**PE 16:0_20:1**

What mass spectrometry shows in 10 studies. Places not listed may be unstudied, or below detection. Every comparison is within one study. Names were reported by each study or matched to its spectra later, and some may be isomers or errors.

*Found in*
- liver (Mus musculus) | 2 studies
- skeletal muscle (Danio rerio) | 1 study
- tongue (Homo sapiens) | 1 study
- MCF-7 cells (Homo sapiens) | 1 study
- T-47D cells (Homo sapiens) | 1 study
- A549 cells (Homo sapiens) | 1 study
- bone marrow-derived macrophages (Mus musculus) | 1 study
- spleen (Myotis lucifugus) | 1 study
- spleen (Myotis lucifugus with Pseudogymnoascus destructans) | 1 study
- white adipose tissue (Myotis lucifugus) | 1 study

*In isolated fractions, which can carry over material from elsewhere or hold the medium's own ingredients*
- egg, lipid extract (Apis mellifera) | 1 study

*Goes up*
- bone marrow-derived macrophages from male C57BL/6J mice | TLR2 ligand (48 h) vs untreated | 3.2-fold (n=4)
- bone marrow-derived macrophages from male C57BL/6J mice | TLR4 ligand (48 h) vs untreated | 2.1-fold (n=4)
- bone marrow-derived macrophages from male C57BL/6J mice | TLR7 ligand (48 h) vs untreated | 3.8-fold (n=4)
- bone marrow-derived macrophages from male C57BL/6J mice | TLR9 ligand (48 h) vs untreated | 3.9-fold (n=4); this study has 2 more such comparisons
- bone marrow-derived macrophages differentiated in culture from C57BL/6J mice | TLR7 ligand (24 h) vs untreated | 1.6-fold (n=4)
- bone marrow-derived macrophages differentiated in culture from C57BL/6J mice | TLR2 ligand (48 h) vs untreated | 2.8-fold (n=4)
- bone marrow-derived macrophages differentiated in culture from C57BL/6J mice | TLR4 ligand (48 h) vs untreated | 2.1-fold (n=4)
- bone marrow-derived macrophages differentiated in culture from C57BL/6J mice | TLR7 ligand (48 h) vs untreated | 3-fold (n=4)
- bone marrow-derived macrophages differentiated in culture from C57BL/6J mice | TLR9 ligand (48 h) vs untreated | 2.8-fold (n=4)
- bone marrow-derived macrophages from C57BL/6J mice | TLR2 ligand (48 h) vs untreated, wild type | 2.2-fold (n=4)
- bone marrow-derived macrophages from C57BL/6J mice | TLR4 ligand (48 h) vs untreated, wild type | 1.7-fold (n=4)
- bone marrow-derived macrophages from C57BL/6J mice | TLR2 ligand (48 h) vs untreated, TRIF knockout | 2.1-fold (n=4)
- bone marrow-derived macrophages from C57BL/6J mice | TLR3 ligand (48 h) vs untreated, TRIF knockout | 2.3-fold (n=4)
- bone marrow-derived macrophages from C57BL/6J mice | TLR4 ligand (48 h) vs untreated, TRIF knockout | 2.2-fold (n=3)
- bone marrow-derived macrophages from C57BL/6J mice | TLR2 ligand (48 h) vs untreated | 1.9-fold (n=4)
- bone marrow-derived macrophages from C57BL/6J mice | TLR4 ligand (48 h) vs untreated | 1.6-fold (n=4)
- bone marrow-derived macrophages from C57BL/6J mice | TLR7 ligand (48 h) vs untreated | 2.1-fold (n=4)
- bone marrow-derived macrophages from C57BL/6J mice | TLR9 ligand (48 h) vs untreated | 2-fold (n=4)
- bone marrow-derived macrophages from C57BL/6J mice | TLR4 ligand (48 h) vs untreated, in MyD88 knockout | 1.9-fold (n=4)
- bone marrow-derived macrophages from C57BL/6J mice, wild-type | TLR4 ligand vs untreated | 1.7-fold (n=4)
- bone marrow-derived macrophages from C57BL/6J mice, IFNAR knockout | interferon-gamma vs untreated, in IFNAR knockout cells | 1.5-fold (n=4)
- bone marrow-derived macrophages from C57BL/6J mice, IFNAR knockout | TLR4 ligand vs untreated, in IFNAR knockout cells | 2.4-fold (n=4)
- eggs laid by honey bee queens in field colonies of apiary 2 | mid-June vs mid-May collection | 1.7-fold (n=9)

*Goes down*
- human MCF-7 breast cancer cells | giredestrant (7 days) vs DMSO | 1.8-fold (n=4)
- human MCF-7 breast cancer cells | giredestrant (14 days) vs DMSO | 2.1-fold (n=4)
- human MCF-7 breast cancer cells | giredestrant (1 nM, 7 days) vs DMSO | 1.6-fold (n=4)
- human MCF-7 breast cancer cells | giredestrant plus palbociclib (7 days) vs DMSO | 1.6-fold (n=4)
- human T-47D breast cancer cells | giredestrant (1 nM, 7 days) vs DMSO | 1.8-fold (n=4)
- human T-47D breast cancer cells | giredestrant plus palbociclib (7 days) vs DMSO | 2.5-fold (n=4)